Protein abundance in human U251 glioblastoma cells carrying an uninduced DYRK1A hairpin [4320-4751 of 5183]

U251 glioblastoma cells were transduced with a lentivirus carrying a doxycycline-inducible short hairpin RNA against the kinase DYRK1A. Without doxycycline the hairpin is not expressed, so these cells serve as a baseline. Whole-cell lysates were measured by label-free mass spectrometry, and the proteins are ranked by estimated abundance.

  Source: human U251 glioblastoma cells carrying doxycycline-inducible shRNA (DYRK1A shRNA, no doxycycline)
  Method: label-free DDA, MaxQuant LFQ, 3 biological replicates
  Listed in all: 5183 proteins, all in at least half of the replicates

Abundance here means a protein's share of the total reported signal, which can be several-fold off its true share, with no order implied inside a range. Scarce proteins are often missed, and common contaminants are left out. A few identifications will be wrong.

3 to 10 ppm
  ABL2 – Tyrosine-protein kinase ABL2
  ACSF3 – Malonate--CoA ligase ACSF3, mitochondrial
  ACYP2 – Acylphosphatase-2
  AFTPH – Aftiphilin
  AGO3 – Protein argonaute-3
  AGPAT3 – 1-acyl-sn-glycerol-3-phosphate acyltransferase gamma
  AKAP10 – A-kinase anchor protein 10, mitochondrial
  ALG3 – Dol-P-Man:Man(5)GlcNAc(2)-PP-Dol alpha-1,3-mannosyltransferase
  ALG6 – Dolichyl pyrophosphate Man9GlcNAc2 alpha-1,3-glucosyltransferase
  ANKRD40 – Ankyrin repeat domain-containing protein 40
  AP4E1 – AP-4 complex subunit epsilon-1
  APBB1 – Amyloid beta precursor protein binding family B member 1
  ARB2A – Cotranscriptional regulator ARB2A
  ARFRP1 – ADP-ribosylation factor-related protein 1
  ARID2 – AT-rich interactive domain-containing protein 2
  ARL4C – ADP-ribosylation factor-like protein 4C
  ARL6 – ADP-ribosylation factor-like protein 6
  ARMC9 – LisH domain-containing protein ARMC9
  ARRB2 – Beta-arrestin-2
  ASDURF – ASNSD1 upstream open reading frame protein
  ATP6V0A2 – V-type proton ATPase 116 kDa subunit a 2
  ATP9A – Probable phospholipid-transporting ATPase IIA
  BACC1 – BPTF-associated chromatin complex component 1
  BAG5 – BAG family molecular chaperone regulator 5
  BARGIN – Bargin
  BCL2L1 – Bcl-2-like protein 1
  BIN3 – Bridging integrator 3
  BLOC1S3 – Biogenesis of lysosome-related organelles complex 1 subunit 3
  BLTP2 – Bridge-like lipid transfer protein family member 2
  BMS1 – Ribosome biogenesis protein BMS1 homolog
  BOD1 – Biorientation of chromosomes in cell division protein 1
  C15orf40 – UPF0235 protein C15orf40
  C5orf22 – UPF0489 protein C5orf22
  C8orf82 – UPF0598 protein C8orf82
  C9orf78 – Splicing factor C9orf78
  CA13 – Carbonic anhydrase 13
  CAMLG – Guided entry of tail-anchored proteins factor CAMLG
  CASC3 – Protein CASC3
  CASKIN2 – Caskin-2
  CCDC97 – Coiled-coil domain-containing protein 97
  CCM2 – Cerebral cavernous malformations 2 protein
  CD274 – Programmed cell death 1 ligand 1
  CD320 – CD320 antigen
  CDC40 – Pre-mRNA-processing factor 17
  CDK13 – Cyclin-dependent kinase 13
  CDK4 – Cyclin-dependent kinase 4
  CDKN1B – Cyclin-dependent kinase inhibitor 1B
  CENPC – Centromere protein C
  CEP97 – Centrosomal protein of 97 kDa
  CEPT1 – Choline/ethanolaminephosphotransferase 1
  CERS6 – Ceramide synthase 6
  CFAP36 – Cilia- and flagella-associated protein 36
  CFDP1 – Craniofacial development protein 1
  CHAF1B – Chromatin assembly factor 1 subunit B
  CHCHD4 – Mitochondrial intermembrane space import and assembly protein 40
  CHD1L – Chromodomain-helicase-DNA-binding protein 1-like
  CHPF2 – Chondroitin sulfate glucuronyltransferase
  CHRAC1 – Chromatin accessibility complex protein 1
  CHTF18 – Chromosome transmission fidelity protein 18 homolog
  CLK3 – Dual specificity protein kinase CLK3
  CMTM3 – CKLF-like MARVEL transmembrane domain-containing protein 3
  CNNM3 – Metal transporter CNNM3
  CNOT7 – CCR4-NOT transcription complex subunit 7
  COG8 – Conserved oligomeric Golgi complex subunit 8
  COIL – Coilin
  COL4A2 – Collagen alpha-2(IV) chain
  COMMD7 – COMM domain-containing protein 7
  COMTD1 – Catechol O-methyltransferase domain-containing protein 1
  COQ8A – Atypical kinase COQ8A, mitochondrial
  COQ8B – Atypical kinase COQ8B, mitochondrial
  CRBN – Protein cereblon
  CREBBP – CREB-binding protein
  CRIM1 – Cysteine-rich motor neuron 1 protein
  CRTC1 – CREB-regulated transcription coactivator 1
  CSF1 – Macrophage colony-stimulating factor 1
  CTDSPL2 – CTD small phosphatase-like protein 2
  CTNNA2 – Catenin alpha-2
  CUEDC1 – CUE domain-containing protein 1
  CUEDC2 – CUE domain-containing protein 2
  CUL7 – Cullin-7
  CUL9 – Cullin-9
  CWC22 – Pre-mRNA-splicing factor CWC22 homolog
  CYP20A1 – Cytochrome P450 20A1
  DCAF11 – DDB1- and CUL4-associated factor 11
  DCAF13 – DDB1- and CUL4-associated factor 13
  DCAF16 – DDB1- and CUL4-associated factor 16
  DCAF6 – DDB1- and CUL4-associated factor 6
  DCTN5 – Dynactin subunit 5
  DCUN1D5 – DCN1-like protein 5
  DDI2 – Protein DDI1 homolog 2
  DDX51 – ATP-dependent RNA helicase DDX51
  DGAT1 – Diacylglycerol O-acyltransferase 1
  DIAPH3 – Protein diaphanous homolog 3
  DIMT1 – Dimethyladenosine transferase
  DIP2A – Disco-interacting protein 2 homolog A
  DIPK1A – Divergent protein kinase domain 1A
  DMAP1 – DNA methyltransferase 1-associated protein 1
  DMD – Dystrophin
  DMXL1 – DmX-like protein 1
  DNAJC1 – DnaJ homolog subfamily C member 1
  DNAJC19 – Mitochondrial import inner membrane translocase subunit TIM14
  DNAJC21 – DnaJ homolog subfamily C member 21
  DPH1 – 2-(3-amino-3-carboxypropyl)histidine synthase subunit 1
  DTNBP1 – Dysbindin
  EEF2K – Eukaryotic elongation factor 2 kinase
  EHD3 – EH domain-containing protein 3
  EHMT1 – Histone-lysine N-methyltransferase EHMT1
  ELP4 – Elongator complex protein 4
  EMC9 – ER membrane protein complex subunit 9
  EPN2 – Epsin-2
  ERCC1 – DNA excision repair protein ERCC-1
  ERGIC2 – Endoplasmic reticulum-Golgi intermediate compartment protein 2
  EXOG – Nuclease EXOG, mitochondrial
  EXOSC1 – Exosome complex component CSL4
  EZH2 – Histone-lysine N-methyltransferase EZH2
  FADS3 – Fatty acid desaturase 3
  FAM111A – Serine protease FAM111A
  FAM169A – Soluble lamin-associated protein of 75 kDa
  FASTKD5 – FAST kinase domain-containing protein 5, mitochondrial
  FBXO7 – F-box only protein 7
  FBXW11 – F-box/WD repeat-containing protein 11
  FCHO2 – F-BAR domain only protein 2
  FDX1 – Adrenodoxin, mitochondrial
  FEZ2 – Fasciculation and elongation protein zeta-2
  FITM2 – Acyl-coenzyme A diphosphatase FITM2
  FLYWCH2 – FLYWCH family member 2
  FNBP4 – Formin-binding protein 4
  FOSL2 – Fos-related antigen 2
  FTSJ1 – tRNA (cytidine(32)/guanosine(34)-2'-O)-methyltransferase
  FUT8 – Alpha-(1,6)-fucosyltransferase
  GALK2 – N-acetylgalactosamine kinase
  GALNT5 – Polypeptide N-acetylgalactosaminyltransferase 5
  GGA1 – ADP-ribosylation factor-binding protein GGA1
  GGPS1 – Geranylgeranyl pyrophosphate synthase
  GGT3P/GGT1/GGT2P – Putative glutathione hydrolase 3 proenzyme
  GGT7 – Glutathione hydrolase 7
  GINS3 – DNA replication complex GINS protein PSF3
  GINS4 – DNA replication complex GINS protein SLD5
  GLMP – Glycosylated lysosomal membrane protein
  GOLGA5 – Golgin subfamily A member 5
  GOLGA7 – Golgin subfamily A member 7
  GORAB – RAB6-interacting golgin
  GPATCH8 – G patch domain-containing protein 8
  GPR89A/GPR89B – Golgi pH regulator A
  GSPT2 – Eukaryotic peptide chain release factor GTP-binding subunit ERF3B
  GTF2E1 – General transcription factor IIE subunit 1
  HACL1 – 2-hydroxyacyl-CoA lyase 1
  HARS2 – Histidine--tRNA ligase, mitochondrial
  HAUS4 – HAUS augmin-like complex subunit 4
  HDAC3 – Histone deacetylase 3
  HELLS – Lymphoid-specific helicase
  HELZ – Probable helicase with zinc finger domain
  HMGCS1 – Hydroxymethylglutaryl-CoA synthase, cytoplasmic
  HMGN1 – Non-histone chromosomal protein HMG-14
  HPS6 – BLOC-2 complex member HPS6
  HRAS – GTPase HRas
  HSF1 – Heat shock factor protein 1
  IDS – Iduronate 2-sulfatase
  IFT140 – Intraflagellar transport protein 140 homolog
  IFT172 – Intraflagellar transport protein 172 homolog
  IFT20 – Intraflagellar transport protein 20 homolog
  IMPA2 – Inositol monophosphatase 2
  INCENP – Inner centromere protein
  INTS14 – Integrator complex subunit 14
  INTS5 – Integrator complex subunit 5
  INTS8 – Integrator complex subunit 8
  ITPK1 – Inositol-tetrakisphosphate 1-kinase
  ITSN1 – Intersectin-1
  JAK1 – Tyrosine-protein kinase JAK1
  JMJD7 – Bifunctional peptidase and (3S)-lysyl hydroxylase JMJD7
  JUND – Transcription factor JunD
  KCNAB2 – Voltage-gated potassium channel subunit beta-2
  KCNMA1 – Calcium-activated potassium channel subunit alpha-1
  KCT2 – Keratinocyte-associated transmembrane protein 2
  KCTD5 – BTB/POZ domain-containing protein KCTD5
  KCTD9 – BTB/POZ domain-containing protein KCTD9
  KDM2A – Lysine-specific demethylase 2A
  KDM5C – Lysine-specific demethylase 5C
  KIF5C – Kinesin heavy chain isoform 5C
  KIFAP3 – Kinesin-associated protein 3
  KLHL11 – Kelch-like protein 11
  KLHL13 – Kelch-like protein 13
  KRAS – GTPase KRas
  KYAT1 – Kynurenine--oxoglutarate transaminase 1
  LAGE3 – EKC/KEOPS complex subunit LAGE3
  LDAH – Lipid droplet-associated hydrolase
  LPIN1 – Phosphatidate phosphatase LPIN1
  LPXN – Leupaxin
  LRATD2 – Protein LRATD2
  LRP8 – Low-density lipoprotein receptor-related protein 8
  LRRC20 – Leucine-rich repeat-containing protein 20
  LRRC41 – Leucine-rich repeat-containing protein 41
  LRRC8D – Volume-regulated anion channel subunit LRRC8D
  LSM5 – U6 snRNA-associated Sm-like protein LSm5
  LUC7L – Putative RNA-binding protein Luc7-like 1
  MANEA – Glycoprotein endo-alpha-1,2-mannosidase
  MAP3K2 – Mitogen-activated protein kinase kinase kinase 2
  MAP3K20 – Mitogen-activated protein kinase kinase kinase 20
  MAP4K5 – Mitogen-activated protein kinase kinase kinase kinase 5
  MBNL2 – Muscleblind-like protein 2
  MCM3AP – Germinal-center associated nuclear protein
  MCRIP1 – Mapk-regulated corepressor-interacting protein 1
  MEA1 – Male-enhanced antigen 1
  MEAK7 – MTOR-associated protein MEAK7
  MED20 – Mediator of RNA polymerase II transcription subunit 20
  MED25 – Mediator of RNA polymerase II transcription subunit 25
  MED28 – Mediator of RNA polymerase II transcription subunit 28
  MED9 – Mediator of RNA polymerase II transcription subunit 9
  MGAT2 – Alpha-1,6-mannosyl-glycoprotein 2-beta-N-acetylglucosaminyltransferase
  MIA2 – Melanoma inhibitory activity protein 2
  MIB1 – E3 ubiquitin-protein ligase MIB1
  MIER1 – Mesoderm induction early response protein 1
  MKLN1 – Muskelin
  MRM3 – rRNA methyltransferase 3, mitochondrial
  MRPL20 – Large ribosomal subunit protein bL20m
  MRPL27 – Large ribosomal subunit protein bL27m
  MRPL54 – Large ribosomal subunit protein mL54
  MRPL55 – Large ribosomal subunit protein mL55
  MT-ND1 – NADH-ubiquinone oxidoreductase chain 1
  MTMR10 – Myotubularin-related protein 10
  MTMR14 – Phosphatidylinositol-3,5-bisphosphate 3-phosphatase MTMR14
  MTMR2 – Phosphatidylinositol-3,5-bisphosphate 3-phosphatase MTMR2
  MTMR6 – Phosphatidylinositol-3,5-bisphosphate 3-phosphatase MTMR6
  MTPAP – Poly(A) RNA polymerase, mitochondrial
  MTR – Methionine synthase
  MTSS2 – Protein MTSS 2
  MX1 – Interferon-induced GTP-binding protein Mx1
  NAA20 – N-alpha-acetyltransferase 20
  NADSYN1 – Glutamine-dependent NAD(+) synthetase
  NAV1 – Neuron navigator 1
  NAXD – ATP-dependent (S)-NAD(P)H-hydrate dehydratase
  NCAPD3 – Condensin-2 complex subunit D3
  NCAPG2 – Condensin-2 complex subunit G2
  NCK2 – Cytoplasmic protein NCK2
  NDUFAF7 – Protein arginine methyltransferase NDUFAF7, mitochondrial
  NECAP1 – Adaptin ear-binding coat-associated protein 1
  NEDD1 – Protein NEDD1
  NEK7 – Serine/threonine-protein kinase Nek7
  NFYC – Nuclear transcription factor Y subunit gamma
  NGDN – Neuroguidin
  NHEJ1 – Non-homologous end-joining factor 1
  NIPA1 – Magnesium transporter NIPA1
  NLGN1 – Neuroligin-1
  NMNAT1 – Nicotinamide/nicotinic acid mononucleotide adenylyltransferase 1
  NOL10 – Nucleolar protein 10
  NOL7 – U3 small nucleolar RNA-associated protein NOL7
  NR2C2AP – Nuclear receptor 2C2-associated protein
  NRBF2 – Nuclear receptor-binding factor 2
  NSMCE1 – Non-structural maintenance of chromosomes element 1 homolog
  NSMCE2 – E3 SUMO-protein ligase NSE2
  OAS3 – 2'-5'-oligoadenylate synthase 3
  ORMDL2 – ORM1-like protein 2
  OTUD4 – OTU domain-containing protein 4
  OXSM – 3-oxoacyl-[acyl-carrier-protein] synthase, mitochondrial
  PACSIN3 – Protein kinase C and casein kinase substrate in neurons protein 3
  PAIP2 – Polyadenylate-binding protein-interacting protein 2
  PAM – Peptidyl-glycine alpha-amidating monooxygenase
  PANK2 – Pantothenate kinase 2, mitochondrial
  PAPSS2 – Bifunctional 3'-phosphoadenosine 5'-phosphosulfate synthase 2
  PAWR – PRKC apoptosis WT1 regulator protein
  PCNT – Pericentrin
  PDCD2L – Programmed cell death protein 2-like
  PDCL – Phosducin-like protein
  PDE6D – Retinal rod rhodopsin-sensitive cGMP 3',5'-cyclic phosphodiesterase subunit delta
  PDK1 – [Pyruvate dehydrogenase (acetyl-transferring)] kinase isozyme 1, mitochondrial
  PEX1 – Peroxisomal ATPase PEX1
  PEX3 – Peroxisomal biogenesis factor 3
  PEX6 – Peroxisomal ATPase PEX6
  PHC2 – Polyhomeotic-like protein 2
  PHLDA1 – Pleckstrin homology-like domain family A member 1
  PIK3C2A – Phosphatidylinositol 4-phosphate 3-kinase C2 domain-containing subunit alpha
  PIK3CA – Phosphatidylinositol 4,5-bisphosphate 3-kinase catalytic subunit alpha isoform
  PIK3CB – Phosphatidylinositol 4,5-bisphosphate 3-kinase catalytic subunit beta isoform
  PIK3R2 – Phosphatidylinositol 3-kinase regulatory subunit beta
  PIP4K2A – Phosphatidylinositol 5-phosphate 4-kinase type-2 alpha
  PJA2 – E3 ubiquitin-protein ligase Praja-2
  PLAUR – Urokinase plasminogen activator surface receptor
  PLPP2 – Phospholipid phosphatase 2
  PNO1 – RNA-binding protein PNO1
  PNPLA8 – Calcium-independent phospholipase A2-gamma
  POLA2 – DNA polymerase alpha subunit B
  POLE4 – DNA polymerase epsilon subunit 4
  POLR2D – DNA-directed RNA polymerase II subunit RPB4
  POMGNT1 – Protein O-linked-mannose beta-1,2-N-acetylglucosaminyltransferase 1
  POP7 – Ribonuclease P protein subunit p20
  PPP1CC – Serine/threonine-protein phosphatase PP1-gamma catalytic subunit
  PPP2R5A – Serine/threonine-protein phosphatase 2A 56 kDa regulatory subunit alpha isoform
  PRKCD – Protein kinase C delta type
  PRKD2 – Serine/threonine-protein kinase D2
  PROS1 – Vitamin K-dependent protein S
  PRPF38B – Pre-mRNA-splicing factor 38B
  PRRC2B – Protein PRRC2B
  PRXL2B – Prostamide/prostaglandin F synthase
  PTAR1 – Protein prenyltransferase alpha subunit repeat-containing protein 1
  PTPN2 – Tyrosine-protein phosphatase non-receptor type 2
  PTPRA – Receptor-type tyrosine-protein phosphatase alpha
  PTS – 6-pyruvoyl tetrahydrobiopterin synthase
  QSOX1 – Sulfhydryl oxidase 1
  RAMAC/RAMACL – RNA guanine-N7 methyltransferase activating subunit
  RAPGEF6 – Rap guanine nucleotide exchange factor 6
  RASSF4 – Ras association domain-containing protein 4
  RBFOX2 – RNA binding protein fox-1 homolog 2
  RBM15B – Putative RNA-binding protein 15B
  RBM33 – RNA-binding protein 33
  RBM5 – RNA-binding protein 5
  RCOR3 – REST corepressor 3
  RDH13 – Retinol dehydrogenase 13
  REEP3 – Receptor expression-enhancing protein 3
  REXO4 – RNA exonuclease 4
  RFX1 – MHC class II regulatory factor RFX1
  RGL2 – Ral guanine nucleotide dissociation stimulator-like 2
  RHOB – Rho-related GTP-binding protein RhoB
  RIGI – Antiviral innate immune response receptor RIG-I
  RINT1 – RAD50-interacting protein 1
  RIPOR2 – Rho family-interacting cell polarization regulator 2
  RNASEH2C – Ribonuclease H2 subunit C
  RNF113A – E3 ubiquitin-protein ligase RNF113A
  RNF167 – E3 ubiquitin-protein ligase RNF167
  RNF214 – RING finger protein 214
  RNGTT – mRNA-capping enzyme
  RPAP2 – Putative RNA polymerase II subunit B1 CTD phosphatase RPAP2
  RPIA – Ribose-5-phosphate isomerase
  RPUSD2 – Pseudouridylate synthase RPUSD2
  RUNX2 – Runt-related transcription factor 2
  RXRB – Retinoic acid receptor RXR-beta
  S100A2 – Protein S100-A2
  SAAL1 – Protein SAAL1
  SAP130 – Histone deacetylase complex subunit SAP130
  SCFD2 – Sec1 family domain-containing protein 2
  SCRN2 – Secernin-2
  SERAC1 – Protein SERAC1
  SERINC3 – Serine incorporator 3
  SGCE – Epsilon-sarcoglycan
  SH3BP2 – SH3 domain-binding protein 2
  SHKBP1 – SH3KBP1-binding protein 1
  SIRT5 – NAD-dependent protein deacylase sirtuin-5, mitochondrial
  SLC25A10 – Mitochondrial dicarboxylate carrier
  SLC25A20 – Mitochondrial carnitine/acylcarnitine carrier protein
  SLC30A1 – Proton-coupled zinc antiporter SLC30A1
  SLC31A1 – High affinity copper uptake protein 1
  SLC39A10 – Zinc transporter ZIP10
  SLC44A2 – Choline transporter-like protein 2
  SLC5A3 – Sodium/myo-inositol cotransporter
  SLC7A1 – High affinity cationic amino acid transporter 1
  SLX9 – Ribosome biogenesis protein SLX9 homolog
  SMAD2 – Mothers against decapentaplegic homolog 2
  SMARCAD1 – SWI/SNF-related matrix-associated actin-dependent regulator of chromatin subfamily A containing DEAD/H box 1
  SMG9 – Nonsense-mediated mRNA decay factor SMG9
  SMIM7 – Small integral membrane protein 7
  SMPDL3A – Cyclic GMP-AMP phosphodiesterase SMPDL3A
  SNF8 – Vacuolar-sorting protein SNF8
  SPAG5 – Sperm-associated antigen 5
  SPNS1 – Protein spinster homolog 1
  SPOUT1 – 28S rRNA (uridine-N(3))-methyltransferase
  SPRYD4 – SPRY domain-containing protein 4
  SPRYD7 – SPRY domain-containing protein 7
  SRC – Proto-oncogene tyrosine-protein kinase Src
  STARD7 – StAR-related lipid transfer protein 7, mitochondrial
  STEEP1 – STING ER exit protein
  STK11IP – Serine/threonine-protein kinase 11-interacting protein
  STK17A – Serine/threonine-protein kinase 17A
  STK3 – Serine/threonine-protein kinase 3
  SUGP1 – SURP and G-patch domain-containing protein 1
  SUMF1 – Formylglycine-generating enzyme
  SYNC – Syncoilin
  SYVN1 – E3 ubiquitin-protein ligase synoviolin
  TAF10 – Transcription initiation factor TFIID subunit 10
  TAF2 – Transcription initiation factor TFIID subunit 2
  TAF4 – Transcription initiation factor TFIID subunit 4
  TAMM41 – Phosphatidate cytidylyltransferase, mitochondrial
  TASOR2 – Protein TASOR 2
  TCAF2 – TRPM8 channel-associated factor 2
  TDRKH – Tudor and KH domain-containing protein
  TECPR1 – Tectonin beta-propeller repeat-containing protein 1
  TEX264 – Testis-expressed protein 264
  TFB2M – Dimethyladenosine transferase 2, mitochondrial
  TFCP2 – Alpha-globin transcription factor CP2
  TIMM21 – Mitochondrial import inner membrane translocase subunit Tim21
  TMA16 – Translation machinery-associated protein 16
  TMED8 – Protein TMED8
  TMEM120A – Transmembrane protein 120A
  TMEM208 – Transmembrane protein 208
  TMEM38B – Trimeric intracellular cation channel type B
  TMEM59 – Transmembrane protein 59
  TNIP1 – TNFAIP3-interacting protein 1
  TOE1 – Target of EGR1 protein 1
  TP53BP2 – Apoptosis-stimulating of p53 protein 2
  TRAPPC1 – Trafficking protein particle complex subunit 1
  TRIM65 – E3 ubiquitin-protein ligase TRIM65
  TRMT1 – tRNA (guanine(26)-N(2))-dimethyltransferase
  TRUB1 – Pseudouridylate synthase TRUB1
  TSC22D1 – TSC22 domain family protein 1
  TSC22D2 – TSC22 domain family protein 2
  TSR2 – Pre-rRNA-processing protein TSR2 homolog
  TSSC4 – U5 small nuclear ribonucleoprotein TSSC4
  TTI2 – TELO2-interacting protein 2
  TUBGCP4 – Gamma-tubulin complex component 4
  UBAP1 – Ubiquitin-associated protein 1
  UBE2E3/UBE2E1 – Ubiquitin-conjugating enzyme E2 E3
  UBE2J1 – Ubiquitin-conjugating enzyme E2 J1
  UBR2 – E3 ubiquitin-protein ligase UBR2
  UBR3 – E3 ubiquitin-protein ligase UBR3
  UEVLD – Ubiquitin-conjugating enzyme E2 variant 3
  ULBP2/RAET1G/RAET1L – UL16-binding protein 2
  UQCC1 – Ubiquinol-cytochrome c reductase complex assembly factor 1
  USE1 – Vesicle transport protein USE1
  USP13 – Ubiquitin carboxyl-terminal hydrolase 13
  USP32 – Ubiquitin carboxyl-terminal hydrolase 32
  USP34 – Ubiquitin carboxyl-terminal hydrolase 34
  UTP3 – Something about silencing protein 10
  VANGL1 – Vang-like protein 1
  VEZF1 – Vascular endothelial zinc finger 1
  VPS37A – Vacuolar protein sorting-associated protein 37A
  WAC – WW domain-containing adapter protein with coiled-coil
  WDR13 – WD repeat-containing protein 13
  WDR4 – tRNA (guanine-N(7)-)-methyltransferase non-catalytic subunit WDR4
  WDR46 – WD repeat-containing protein 46
  WDR54 – WD repeat-containing protein 54
  WDR62 – WD repeat-containing protein 62
  WDR7 – WD repeat-containing protein 7
  WWP2 – NEDD4-like E3 ubiquitin-protein ligase WWP2
  YPEL5 – Protein yippee-like 5
  ZBTB8OS – Protein archease
  ZC3H7B – Zinc finger CCCH domain-containing protein 7B
  ZCCHC8 – Zinc finger CCHC domain-containing protein 8
  ZGPAT – Zinc finger CCCH-type with G patch domain-containing protein
  ZMAT2 – Zinc finger matrin-type protein 2
  ZMYM4 – Zinc finger MYM-type protein 4
  ZNFX1 – NFX1-type zinc finger-containing protein 1
  ZNG1B/ZNG1A/ZNG1C – Zinc-regulated GTPase metalloprotein activator 1B
  ZNHIT2 – Zinc finger HIT domain-containing protein 2
  ZYG11B – Protein zyg-11 homolog B